## I79_021326 (Lactadherin), Cricetulus griseus [G3ICD3]

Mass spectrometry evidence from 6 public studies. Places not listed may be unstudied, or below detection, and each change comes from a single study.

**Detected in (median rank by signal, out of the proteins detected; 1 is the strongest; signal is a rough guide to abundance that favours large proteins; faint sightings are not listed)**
V79 cells  #770 of 2200 (1 study)
CHO-K1 cells  #1200 of 4400 (3 studies, 930 to 3000)
CHO-K1GS cells  #1200 of 4700 (1 study)

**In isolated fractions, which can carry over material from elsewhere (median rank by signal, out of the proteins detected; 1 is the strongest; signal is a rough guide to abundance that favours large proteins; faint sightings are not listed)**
CHO-K1 cells, microvesicles  #32 of 300 (1 study)
CHO-K1 cells, extracellular vesicles  #70 of 280 (1 study)
CHO cells, subcellular fractions pooled  #610 of 4600 (1 study)

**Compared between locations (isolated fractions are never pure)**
Cricetulus griseus CHO-K1 cells | small extracellular vesicles vs microvesicles, late death phase | 14-fold lower (n=2)